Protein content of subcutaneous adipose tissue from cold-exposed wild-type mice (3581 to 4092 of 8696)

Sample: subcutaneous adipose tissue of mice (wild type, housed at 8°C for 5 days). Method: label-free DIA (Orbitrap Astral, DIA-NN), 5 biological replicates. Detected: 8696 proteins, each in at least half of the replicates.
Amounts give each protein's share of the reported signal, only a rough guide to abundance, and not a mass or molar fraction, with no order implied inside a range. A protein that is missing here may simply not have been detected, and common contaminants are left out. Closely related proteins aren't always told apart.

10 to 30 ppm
Aars2 – Alanine--tRNA ligase, mitochondrial
Abcf3 – ATP-binding cassette sub-family F member 3
Abhd10 – Palmitoyl-protein thioesterase ABHD10, mitochondrial
Ada – Adenosine deaminase
Ap1s1 – AP-1 complex subunit sigma-1A
Apoc1 – Apolipoprotein C-I
Arap1 – Arf-GAP with Rho-GAP domain, ANK repeat and PH domain-containing protein 1
Arl4a – ADP-ribosylation factor-like protein 4A
Arpc5l – Actin-related protein 2/3 complex subunit 5-like protein
Bcs1l – Mitochondrial chaperone BCS1
Bltp1 – Bridge-like lipid transfer protein family member 1
Bola1 – BolA-like protein 1
Braf – Serine/threonine-protein kinase B-raf
Btd – Biotinidase
C1qbp – Complement component 1 Q subcomponent-binding protein, mitochondrial
Casp7 – Caspase-7
Ccm2 – Cerebral cavernous malformations protein 2 homolog
Ccz1 – Vacuolar fusion protein CCZ1 homolog
Cdc42ep4 – Cdc42 effector protein 4
Ciapin1 – Anamorsin
Coa3 – Cytochrome c oxidase assembly factor 3 homolog, mitochondrial
Cog4 – Conserved oligomeric Golgi complex subunit 4
Colec12 – Collectin-12
Commd1 – COMM domain-containing protein 1
Commd4 – COMM domain-containing protein 4
Comtd1 – Catechol O-methyltransferase domain-containing protein 1
Coq5 – 2-methoxy-6-polyprenyl-1,4-benzoquinol methylase, mitochondrial
Cpne2 – Copine-2
Crlf3 – Cytokine receptor-like factor 3
Ddi2 – Protein DDI1 homolog 2
Dmxl2 – DmX-like protein 2
Dnajc16 – DnaJ homolog subfamily C member 16
Elmo2 – Engulfment and cell motility protein 2
Eps8 – Epidermal growth factor receptor kinase substrate 8
Faim – Fas apoptotic inhibitory molecule 1
Folr2 – Folate receptor beta
Gaa – Lysosomal alpha-glucosidase
Gde1 – Glycerophosphodiester phosphodiesterase 1
Gramd1b – Protein Aster-B
Gsk3a – Glycogen synthase kinase-3 alpha
Gstm4 – Glutathione S-transferase Mu 4
Hsd17b7 – 3-keto-steroid reductase/17-beta-hydroxysteroid dehydrogenase 7
Kifbp – KIF-binding protein
Lactb – Serine beta-lactamase-like protein LACTB, mitochondrial
Lias – Lipoyl synthase, mitochondrial
Man2b2 – Epididymis-specific alpha-mannosidase
Map3k2 – Mitogen-activated protein kinase kinase kinase 2
Med16 – Mediator of RNA polymerase II transcription subunit 16
Mlkl – Mixed lineage kinase domain-like protein
Mms19 – MMS19 nucleotide excision repair protein homolog
Mob2 – MOB kinase activator 2
Mrpl2 – Large ribosomal subunit protein uL2m
Mrpl45 – Large ribosomal subunit protein mL45
Mrps21 – Small ribosomal subunit protein bS21m
Mt2 – Metallothionein-2
Mtrex – Exosome RNA helicase MTR4
Numb – Protein numb homolog
Otud6b – Deubiquitinase OTUD6B
Pbld1 – Phenazine biosynthesis-like domain-containing protein 1
Plekho2 – Pleckstrin homology domain-containing family O member 2
Pofut2 – GDP-fucose protein O-fucosyltransferase 2
Polr1c – DNA-directed RNA polymerases I and III subunit RPAC1
Polr2b – DNA-directed RNA polymerase II subunit RPB2
Ppm1g – Protein phosphatase 1G
Ppm1h – Protein phosphatase 1H
Ptprm – Receptor-type tyrosine-protein phosphatase mu
Rab2b – Ras-related protein Rab-2B
Rb1cc1 – RB1-inducible coiled-coil protein 1
Rbbp4 – Histone-binding protein RBBP4
Rbp7 – Retinoid-binding protein 7
Rflnb – Refilin-B
Sars2 – Serine--tRNA ligase, mitochondrial
Sephs1 – Selenide, water dikinase 1
Sh3bp2 – SH3 domain-binding protein 2
Sipa1 – Signal-induced proliferation-associated protein 1
Sirpa – Tyrosine-protein phosphatase non-receptor type substrate 1
Srd5a3 – Polyprenal reductase
Tbck – TBC domain-containing protein kinase-like protein
TCAIM – T-cell activation inhibitor, mitochondrial
Tdrp – Testis development-related protein
Tgfbr3 – Transforming growth factor beta receptor type 3
Thbd – Thrombomodulin
Timm22 – Mitochondrial import inner membrane translocase subunit Tim22
Tmem177 – Transmembrane protein 177
Tmem38b – Trimeric intracellular cation channel type B
Tram1 – Translocating chain-associated membrane protein 1
Ube2l6 – Ubiquitin/ISG15-conjugating enzyme E2 L6
Uevld – Ubiquitin-conjugating enzyme E2 variant 3
Vmp1 – Vacuole membrane protein 1
Wdr24 – GATOR2 complex protein WDR24
Wdr33 – pre-mRNA 3' end processing protein WDR33
Znf207 – BUB3-interacting and GLEBS motif-containing protein ZNF207

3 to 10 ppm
Abca7 – ATP-binding cassette sub-family A member 7
Abcb10 – ATP-binding cassette sub-family B member 10, mitochondrial
Abcb7 – Iron-sulfur clusters transporter ABCB7, mitochondrial
Abracl – Costars family protein ABRACL
Acin1 – Apoptotic chromatin condensation inducer in the nucleus
Acss1 – Acetyl-coenzyme A synthetase 2-like, mitochondrial
Agfg2 – Arf-GAP domain and FG repeat-containing protein 2
Agxt2 – Alanine--glyoxylate aminotransferase 2, mitochondrial
Akap13 – A-kinase anchor protein 13
Alas1 – 5-aminolevulinate synthase, non-specific, mitochondrial
Anapc1 – Anaphase-promoting complex subunit 1
Anapc2 – Anaphase-promoting complex subunit 2
Ankib1 – Ankyrin repeat and IBR domain-containing protein 1
Ankmy2 – Ankyrin repeat and MYND domain-containing protein 2
Antxr2 – Anthrax toxin receptor 2
Ap3m2 – AP-3 complex subunit mu-2
Arfgap1 – ADP-ribosylation factor GTPase-activating protein 1
Arfgef1 – Brefeldin A-inhibited guanine nucleotide-exchange protein 1
Arhgap12 – Rho GTPase-activating protein 12
Armc8 – Armadillo repeat-containing protein 8
Ascc3 – Activating signal cointegrator 1 complex subunit 3
Atg16l1 – Autophagy-related protein 16-1
Atg5 – Autophagy protein 5
Atp2a1 – Sarcoplasmic/endoplasmic reticulum calcium ATPase 1
Atp2b2 – Plasma membrane calcium-transporting ATPase 2
Atp8a1 – Phospholipid-transporting ATPase IA
Atxn2 – Ataxin-2
Axl – Tyrosine-protein kinase receptor UFO
Bag1 – BAG family molecular chaperone regulator 1
Baz1b – Tyrosine-protein kinase BAZ1B
Bcar3 – Breast cancer anti-estrogen resistance protein 3 homolog
Bdh1 – D-beta-hydroxybutyrate dehydrogenase, mitochondrial
Becn1 – Beclin-1
Bicd2 – Protein bicaudal D homolog 2
Bin2 – Bridging integrator 2
Bltp3b – Bridge-like lipid transfer protein family member 3B
Brcc3 – Lys-63-specific deubiquitinase BRCC36
Bri3bp – BRI3-binding protein
Bysl – Bystin
C4bpa – C4b-binding protein
Cachd1 – VWFA and cache domain-containing protein 1
Cadm3 – Cell adhesion molecule 3
Calcoco1 – Calcium-binding and coiled-coil domain-containing protein 1
Carm1 – Histone-arginine methyltransferase CARM1
Cbl – E3 ubiquitin-protein ligase CBL
Cc2d1b – Coiled-coil and C2 domain-containing protein 1B
Ccar1 – Cell division cycle and apoptosis regulator protein 1
Cdc42bpa – Serine/threonine-protein kinase MRCK alpha
Cdc5l – Cell division cycle 5-like protein
Cdk4 – Cyclin-dependent kinase 4
Cdo1 – Cysteine dioxygenase type 1
Cert1 – Ceramide transfer protein
Cfdp1 – Craniofacial development protein 1
Ciao1 – Probable cytosolic iron-sulfur protein assembly protein CIAO1
Clasp2 – CLIP-associating protein 2
Clcn6 – H(+)/Cl(-) exchange transporter 6
Clec2d – C-type lectin domain family 2 member D
Clpb – Mitochondrial disaggregase
Cmtm6 – CKLF-like MARVEL transmembrane domain-containing protein 6
Coa7 – Cytochrome c oxidase assembly factor 7
Commd3 – COMM domain-containing protein 3
Coq9 – Ubiquinone biosynthesis protein COQ9, mitochondrial
Cox16 – Cytochrome c oxidase assembly protein COX16 homolog, mitochondrial
Cpsf2 – Cleavage and polyadenylation specificity factor subunit 2
Cpsf6 – Cleavage and polyadenylation specificity factor subunit 6
Creg1 – Protein CREG1
Crp – C-reactive protein
Crppa – D-ribitol-5-phosphate cytidylyltransferase
Crtc3 – CREB-regulated transcription coactivator 3
Ctps1 – CTP synthase 1
Ctsf – Cathepsin F
Cyb5r2 – NADH-cytochrome b5 reductase 2
Cyp2d11 – Cytochrome P450 2D11
Cyp2f2 – Cytochrome P450 2F2
Dctn6 – Dynactin subunit 6
Ddx42 – ATP-dependent RNA helicase DDX42
Dek – Protein DEK
Denr – Density-regulated protein
Derl2 – Derlin-2
Dgke – Diacylglycerol kinase epsilon
Dhrsx – Polyprenol dehydrogenase
Dhx29 – ATP-dependent RNA helicase DHX29
Diablo – Diablo IAP-binding mitochondrial protein
Dmac2l – ATP synthase subunit s, mitochondrial
Dmtn – Dematin
Dnajc15 – DnaJ homolog subfamily C member 15
Dock1 – Dedicator of cytokinesis protein 1
Dock2 – Dedicator of cytokinesis protein 2
Dpyd – Dihydropyrimidine dehydrogenase [NADP(+)]
Dynlrb1 – Dynein light chain roadblock-type 1
Dynlt3 – Dynein light chain Tctex-type 3
Efl1 – Elongation factor-like GTPase 1
Ehbp1l1 – EH domain-binding protein 1-like protein 1
Eif2b2 – Translation initiation factor eIF2B subunit beta
Elovl1 – Very long chain fatty acid elongase 1
Emc10 – ER membrane protein complex subunit 10
Emc6 – ER membrane protein complex subunit 6
Eml1 – Echinoderm microtubule-associated protein-like 1
Endod1 – Endonuclease domain-containing 1 protein
Enpp3 – Ectonucleotide pyrophosphatase/phosphodiesterase family member 3
Epb42 – Protein 4.2
Ephb2 – Ephrin type-B receptor 2
Erc1 – ELKS/Rab6-interacting/CAST family member 1
Ercc3 – General transcription and DNA repair factor IIH helicase/translocase subunit XPB
Erg28 – Ergosterol biosynthetic protein 28 homolog
Ergic2 – Endoplasmic reticulum-Golgi intermediate compartment protein 2
Exosc7 – Exosome complex exonuclease RRP42
Extl2 – Exostosin-like 2
Extl3 – Exostosin-like 3
Fam136a – Protein FAM136A
Fam234a – Protein FAM234A
Fblim1 – Filamin-binding LIM protein 1
Fbp2 – Fructose-1,6-bisphosphatase isozyme 2
Fbxo45 – F-box/SPRY domain-containing protein 1
Fbxw2 – F-box/WD repeat-containing protein 2
Fcsk – L-fucose kinase
Fgd4 – FYVE, RhoGEF and PH domain-containing protein 4
Fhl2 – Four and a half LIM domains protein 2
Flt1 – Vascular endothelial growth factor receptor 1
Fntb – Protein farnesyltransferase subunit beta
Foxk1 – Forkhead box protein K1
Fuca1 – Tissue alpha-L-fucosidase
Fxr2 – RNA-binding protein FXR2
Gbp3 – Guanylate-binding protein 3
Gcc1 – GRIP and coiled-coil domain-containing protein 1
Gcc2 – GRIP and coiled-coil domain-containing protein 2
Gemin5 – Gem-associated protein 5
Ghdc – GH3 domain-containing protein
Glmp – Glycosylated lysosomal membrane protein
Glrx5 – Glutaredoxin-related protein 5, mitochondrial
Golga4 – Golgin subfamily A member 4
Grn – Progranulin
Gtf2a2 – Transcription initiation factor IIA subunit 2
Gtpbp1 – GTP-binding protein 1
Haao – 3-hydroxyanthranilate 3,4-dioxygenase
Hdgfl2 – Hepatoma-derived growth factor-related protein 2
Hmga1 – High mobility group protein HMG-I/HMG-Y
Hpgds – Hematopoietic prostaglandin D synthase
Hs2st1 – Heparan sulfate 2-O-sulfotransferase 1
Hsdl1 – Inactive hydroxysteroid dehydrogenase-like protein 1
Hspa13 – Heat shock 70 kDa protein 13
Hspbp1 – Hsp70-binding protein 1
Hykk – Hydroxylysine kinase
Ifit1 – Antiviral innate immune response effector IFIT1
Igbp1 – Immunoglobulin-binding protein 1
Igkv5-48 – Immunoglobulin kappa variable 5-48
Il1r2 – Interleukin-1 receptor type 2
Impdh1 – Inosine-5'-monophosphate dehydrogenase 1
Inpp4a – Inositol polyphosphate-4-phosphatase type I A
Ireb2 – Iron-responsive element-binding protein 2
Isca1 – Iron-sulfur cluster assembly 1 homolog, mitochondrial
Isoc2b – Isochorismatase domain-containing protein 2B
Itgb5 – Integrin beta-5
Itpk1 – Inositol-tetrakisphosphate 1-kinase
Itprid2 – Protein ITPRID2
Iws1 – Protein IWS1 homolog
Kbtbd2 – Kelch repeat and BTB domain-containing protein 2
Khk – Ketohexokinase
Kiaa2013 – Uncharacterized protein KIAA2013
Kif2a – Kinesin-like protein KIF2A
Kif3b – Kinesin-like protein KIF3B
Krt7 – Keratin, type II cytoskeletal 7
Kyat1 – Kynurenine--oxoglutarate transaminase 1
L2hgdh – L-2-hydroxyglutarate dehydrogenase, mitochondrial
Lamtor2 – Ragulator complex protein LAMTOR2
Ldb3 – LIM domain-binding protein 3
Lemd2 – LEM domain-containing protein 2
Lipt1 – Lipoyl amidotransferase LIPT1, mitochondrial
Lrch4 – Leucine-rich repeat and calponin homology domain-containing protein 4
Lrrc14 – Leucine-rich repeat-containing protein 14
Lrrc8d – Volume-regulated anion channel subunit LRRC8D
Lsm12 – Protein LSM12
Lsm7 – U6 snRNA-associated Sm-like protein LSm7
Ltbp3 – Latent-transforming growth factor beta-binding protein 3
Luzp1 – Leucine zipper protein 1
Man1a1 – Mannosyl-oligosaccharide 1,2-alpha-mannosidase IA
Manba – Beta-mannosidase
Map3k5 – Mitogen-activated protein kinase kinase kinase 5
Map3k6 – Mitogen-activated protein kinase kinase kinase 6
Map7d1 – MAP7 domain-containing protein 1
Mapre2 – Microtubule-associated protein RP/EB family member 2
Mcat – Malonyl-CoA-acyl carrier protein transacylase, mitochondrial
Mcee – Methylmalonyl-CoA epimerase, mitochondrial
Mcrip1 – Mapk-regulated corepressor-interacting protein 1
Mcu – Calcium uniporter protein, mitochondrial
Mettl13 – eEF1A lysine and N-terminal methyltransferase
Mfsd3 – Major facilitator superfamily domain-containing protein 3
Miga2 – Mitoguardin 2
Mitf – Microphthalmia-associated transcription factor
Mlst8 – Target of rapamycin complex subunit LST8
Mmrn2 – Multimerin-2
Mocos – Molybdenum cofactor sulfurase
Mon2 – Protein MON2 homolog
Mpi – Mannose-6-phosphate isomerase
Mrpl13 – Large ribosomal subunit protein uL13m
Mrpl17 – Large ribosomal subunit protein bL17m
Mrpl18 – Large ribosomal subunit protein uL18m
Mrpl24 – Large ribosomal subunit protein uL24m
Mrpl27 – Large ribosomal subunit protein bL27m
Mrpl28 – Large ribosomal subunit protein bL28m
Mrpl58 – Large ribosomal subunit protein mL62
Mrps12 – Small ribosomal subunit protein uS12m
Mrps15 – Small ribosomal subunit protein uS15m
Mrps17 – Small ribosomal subunit protein uS17m
Mrps24 – Small ribosomal subunit protein uS3m
Mrps26 – Small ribosomal subunit protein mS26
Mrps28 – Small ribosomal subunit protein bS1m
Mrps30 – Large ribosomal subunit protein mL65
Mrps31 – Small ribosomal subunit protein mS31
Mrps33 – Small ribosomal subunit protein mS33
Mrps35 – Small ribosomal subunit protein mS35
Mrps7 – Small ribosomal subunit protein uS7m
Msrb2 – Methionine-R-sulfoxide reductase B2, mitochondrial
Mterf2 – Transcription termination factor 2, mitochondrial
Mtif2 – Translation initiation factor IF-2, mitochondrial
Mtres1 – Mitochondrial transcription rescue factor 1
Mup20 – Major urinary protein 20
Mybbp1a – Myb-binding protein 1A
Myct1 – Myc target protein 1
Myl1 – Myosin light chain 1/3, skeletal muscle isoform
Naa25 – N-alpha-acetyltransferase 25, NatB auxiliary subunit
Nadk – NAD kinase
Ncf2 – Neutrophil cytosol factor 2
Ndufaf4 – NADH dehydrogenase [ubiquinone] 1 alpha subcomplex assembly factor 4
Ndufaf5 – Arginine-hydroxylase NDUFAF5, mitochondrial
Nectin2 – Nectin-2
Nelfa – Negative elongation factor A
Nfkb2 – Nuclear factor NF-kappa-B p100 subunit
Nhsl2 – NHS-like protein 2
Nod1 – Nucleotide-binding oligomerization domain-containing protein 1
Nol6 – Nucleolar protein 6
Npr2 – Atrial natriuretic peptide receptor 2
Nr3c1 – Glucocorticoid receptor
Nrip2 – Nuclear receptor-interacting protein 2
Nup155 – Nuclear pore complex protein Nup155
Nup50 – Nuclear pore complex protein Nup50
Nup54 – Nuclear pore complex protein Nup54
Nup88 – Nuclear pore complex protein Nup88
Oard1 – ADP-ribose glycohydrolase OARD1
Obp1a – Odorant-binding protein 1a
Osbpl2 – Oxysterol-binding protein-related protein 2
Osgep – tRNA N6-adenosine threonylcarbamoyltransferase
Oxnad1 – Oxidoreductase NAD-binding domain-containing protein 1
Oxr1 – Oxidation resistance protein 1
P01636 – Ig kappa chain V-V region MOPC 149
P01747 – Ig heavy chain V region 36-65
Pafah2 – Platelet-activating factor acetylhydrolase 2, cytoplasmic
Paqr4 – Progestin and adipoQ receptor family member 4
Pcbd2 – Pterin-4-alpha-carbinolamine dehydratase 2
Pcid2 – PCI domain-containing protein 2
Pcif1 – mRNA (2'-O-methyladenosine-N(6)-)-methyltransferase
Pcna – Proliferating cell nuclear antigen
Pctp – Phosphatidylcholine transfer protein
Pdcd5 – Programmed cell death protein 5
Pde1b – Dual specificity calcium/calmodulin-dependent 3',5'-cyclic nucleotide phosphodiesterase 1B
Pdk3 – [Pyruvate dehydrogenase (acetyl-transferring)] kinase isozyme 3, mitochondrial
Pdp1 – [Pyruvate dehydrogenase [acetyl-transferring]]-phosphatase 1, mitochondrial
Pdzd8 – PDZ domain-containing protein 8
Pea15 – Astrocytic phosphoprotein PEA-15
Pef1 – Peflin
Pelp1 – Proline-, glutamic acid- and leucine-rich protein 1
Pex11g – Peroxisomal membrane protein 11C
Pex13 – Peroxisomal membrane protein PEX13
Pex5 – Peroxisomal targeting signal 1 receptor
Pfkfb2 – 6-phosphofructo-2-kinase/fructose-2,6-bisphosphatase 2
Pggt1b – Geranylgeranyl transferase type-1 subunit beta
Phf5a – PHD finger-like domain-containing protein 5A
Phyh – Phytanoyl-CoA dioxygenase, peroxisomal
Pi16 – Peptidase inhibitor 16
Pip4p1 – Type 1 phosphatidylinositol 4,5-bisphosphate 4-phosphatase
Pkn2 – Serine/threonine-protein kinase N2
Pld3 – 5'-3' exonuclease PLD3
Plekhf1 – Pleckstrin homology domain-containing family F member 1
Plrg1 – Pleiotropic regulator 1
Plxnd1 – Plexin-D1
Pm20d1 – N-fatty-acyl-amino acid synthase/hydrolase PM20D1
Pmvk – Phosphomevalonate kinase
Pnpla7 – Patatin-like phospholipase domain-containing protein 7
Polr2a – DNA-directed RNA polymerase II subunit RPB1
Ppat – Amidophosphoribosyltransferase
Ppip5k1 – Inositol hexakisphosphate and diphosphoinositol-pentakisphosphate kinase 1
Ppp1r9b – Neurabin-2
Ppp2r2d – Serine/threonine-protein phosphatase 2A 55 kDa regulatory subunit B delta isoform
Ppp2r5b – Serine/threonine-protein phosphatase 2A 56 kDa regulatory subunit beta isoform
Ppp2r5e – Serine/threonine-protein phosphatase 2A 56 kDa regulatory subunit epsilon isoform
Prkcd – Protein kinase C delta type
Prkdc – DNA-dependent protein kinase catalytic subunit
Prkg1 – cGMP-dependent protein kinase 1
Prorsd1 – Prolyl-tRNA synthetase associated domain-containing protein 1
Prpf31 – U4/U6 small nuclear ribonucleoprotein Prp31
Prpf38b – Pre-mRNA-splicing factor 38B
Prpf40a – Pre-mRNA-processing factor 40 homolog A
Prpf6 – Pre-mRNA-processing factor 6
Prrc2c – Protein PRRC2C
Psip1 – PC4 and SFRS1-interacting protein
Q8C3W1 – Uncharacterized protein C1orf198 homolog
Rab11fip5 – Rab11 family-interacting protein 5
Rab24 – Ras-related protein Rab-24
Rab31 – Ras-related protein Rab-31
Ralgapb – Ral GTPase-activating protein subunit beta
Rasa2 – Ras GTPase-activating protein 2
Rasl12 – Ras-like protein family member 12
Rbm17 – Splicing factor 45
Rdh11 – Retinol dehydrogenase 11
Rdh13 – Retinol dehydrogenase 13
Rfk – Riboflavin kinase
Rgs19 – Regulator of G-protein signaling 19
Rgs7 – Regulator of G-protein signaling 7
Rhbdd2 – Rhomboid domain-containing protein 2
Ric8a – Chaperone Ric-8A
Rimoc1 – RAB7A-interacting MON1-CCZ1 complex subunit 1
Ripor1 – Rho family-interacting cell polarization regulator 1
Rnf114 – E3 ubiquitin-protein ligase RNF114
Rnf141 – RING finger protein 141
Rnf2 – E3 ubiquitin-protein ligase RING2
Rpa1 – Replication protein A 70 kDa DNA-binding subunit
Rprd1b – Regulation of nuclear pre-mRNA domain-containing protein 1B
Rps6kb1 – Ribosomal protein S6 kinase beta-1
Rrs1 – Ribosome biogenesis regulatory protein homolog
Rusf1 – RUS family member 1
Septin6 – Septin-6
Sestd1 – SEC14 domain and spectrin repeat-containing protein 1
Slc12a2 – Solute carrier family 12 member 2
Slc12a7 – Solute carrier family 12 member 7
Slc25a17 – Peroxisomal membrane protein PMP34
Slc25a25 – Mitochondrial adenyl nucleotide antiporter SLC25A25
Slc25a44 – Solute carrier family 25 member 44
Slc25a46 – Mitochondrial outer membrane protein SLC25A46
Slc35f6 – Solute carrier family 35 member F6
Slc36a2 – Proton-coupled amino acid transporter 2
Slc6a13 – Sodium- and chloride-dependent GABA transporter 2
Slc9a1 – Sodium/hydrogen exchanger 1
Smarca2 – SWI/SNF-related matrix-associated actin-dependent regulator of chromatin subfamily A member 2
Smarcb1 – SWI/SNF-related matrix-associated actin-dependent regulator of chromatin subfamily B member 1
Snca – Alpha-synuclein
Snw1 – SNW domain-containing protein 1
Sowahc – Ankyrin repeat domain-containing protein SOWAHC
Spart – Spartin
Spast – Spastin
Spryd7 – SPRY domain-containing protein 7
Sqstm1 – Sequestosome-1
Sspn – Sarcospan
Stat2 – Signal transducer and activator of transcription 2
Sumf2 – Inactive C-alpha-formylglycine-generating enzyme 2
Supt4h1a/Supt4h1b – Transcription elongation factor SPT4-A
Syap1 – Synapse-associated protein 1
Syne3 – Nesprin-3
Syvn1 – E3 ubiquitin-protein ligase synoviolin
Taok1 – Serine/threonine-protein kinase TAO1
Tapbpl – Tapasin-related protein
Tapt1 – Transmembrane anterior posterior transformation protein 1
Tars2 – Threonine--tRNA ligase, mitochondrial
Tbc1d22a – TBC1 domain family member 22A
Tbk1 – Serine/threonine-protein kinase TBK1
Tek – Angiopoietin-1 receptor
Tep1 – Telomerase protein component 1
Tes – Testin
Tfr2 – Transferrin receptor protein 2
Tfrc – Transferrin receptor protein 1
Tgfbrap1 – Transforming growth factor-beta receptor-associated protein 1
Tgtp2/Tgtp1 – T-cell-specific guanine nucleotide triphosphate-binding protein 2
Them6 – Protein THEM6
Thoc1 – THO complex subunit 1
Thumpd1 – THUMP domain-containing protein 1
Timm17a – Mitochondrial import inner membrane translocase subunit Tim17-A
Timm17b – Mitochondrial import inner membrane translocase subunit Tim17-B
Timm9 – Mitochondrial import inner membrane translocase subunit Tim9
Tinagl1 – Tubulointerstitial nephritis antigen-like
Tle3 – Transducin-like enhancer protein 3
Tlr8 – Toll-like receptor 8
Tmem126b – Complex I assembly factor TMEM126B, mitochondrial
Tmem160 – Transmembrane protein 160
Tmem186 – Transmembrane protein 186
Tmem192 – Transmembrane protein 192
Tmem223 – Transmembrane protein 223
Tnnc2 – Troponin C, skeletal muscle
Tor1a – Torsin-1A
Trim3 – Tripartite motif-containing protein 3
Trim32 – E3 ubiquitin-protein ligase TRIM32
Trim47 – E3 ubiquitin-protein ligase TRIM47
Trmt6 – tRNA (adenine(58)-N(1))-methyltransferase non-catalytic subunit TRM6
Tspan3 – Tetraspanin-3
Ttc4 – Tetratricopeptide repeat protein 4
Tubg1 – Tubulin gamma-1 chain
Txndc11 – Thioredoxin domain-containing protein 11
Ube2o – (E3-independent) E2 ubiquitin-conjugating enzyme UBE2O
Ubr1 – E3 ubiquitin-protein ligase UBR1
Uchl3 – Ubiquitin carboxyl-terminal hydrolase isozyme L3
Uckl1 – Uridine-cytidine kinase-like 1
Unc119 – Protein unc-119 homolog A
Upf2 – Regulator of nonsense transcripts 2
Upp1 – Uridine phosphorylase 1
Uqcc1 – Ubiquinol-cytochrome c reductase complex assembly factor 1
Usp33 – Ubiquitin carboxyl-terminal hydrolase 33
Usp40 – Ubiquitin carboxyl-terminal hydrolase 40
Usp46 – Ubiquitin carboxyl-terminal hydrolase 46
Usp47 – Ubiquitin carboxyl-terminal hydrolase 47
Usp48 – Ubiquitin carboxyl-terminal hydrolase 48
Usp8 – Ubiquitin carboxyl-terminal hydrolase 8
Vps37a – Vacuolar protein sorting-associated protein 37A
Vps39 – Vam6/Vps39-like protein
Vps51 – Vacuolar protein sorting-associated protein 51 homolog
Vwa1 – von Willebrand factor A domain-containing protein 1
Washc1 – WASH complex subunit 1
Wbp2 – WW domain-binding protein 2
Wdr5 – WD repeat-containing protein 5
Wdr81 – WD repeat-containing protein 81
Wls – Protein wntless homolog
Xpot – Exportin-T
Yif1a – Protein YIF1A
Yipf3 – Protein YIPF3
Yipf4 – Protein YIPF4
Yme1l1 – ATP-dependent zinc metalloprotease YME1L1
Zc3h18 – Zinc finger CCCH domain-containing protein 18
Zdhhc17 – Palmitoyltransferase ZDHHC17
Zeb1 – Zinc finger E-box-binding homeobox 1
Zfyve1 – Zinc finger FYVE domain-containing protein 1
Znf638 – Zinc finger protein 638
Znf830 – Zinc finger protein 830
Zyg11b – Protein zyg-11 homolog B